M0XC79, Uncharacterized protein in Hordeum vulgare

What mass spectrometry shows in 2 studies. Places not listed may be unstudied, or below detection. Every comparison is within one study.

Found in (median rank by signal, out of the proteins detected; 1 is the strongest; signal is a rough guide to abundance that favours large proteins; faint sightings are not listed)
* root [no. 840 of 1900 (1 study)]
* shoot [no. 1100 of 1800 (1 study)]
* root tip [no. 2300 of 3900 (1 study)]